**Pseudomonas putida ccoN-1 Cytochrome c oxidase, cbb3-type, subunit I**

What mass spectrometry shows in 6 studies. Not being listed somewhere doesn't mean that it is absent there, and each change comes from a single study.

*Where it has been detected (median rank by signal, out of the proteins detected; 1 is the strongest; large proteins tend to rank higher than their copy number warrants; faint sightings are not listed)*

* cultured cells | #960 of 1800 (5 studies, 850 to 1300)

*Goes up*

* evolved strain LSM1 vs parental strain JE3692, both in glucose minimal medium — cells of engineered Pseudomonas putida KT2440 strains — 5.3-fold (n=4)

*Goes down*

* 24 h vs 8 h in deepwell plates — Pseudomonas putida KT2440 engineered strain 2595 — 1.6-fold (n=3)
* 48 h vs 8 h in deepwell plates — Pseudomonas putida KT2440 engineered strain 2595 — 1.5-fold (n=3)
* 48 h vs 8 h in tubes — Pseudomonas putida KT2440 engineered strain 2595 — 1.9-fold (n=3)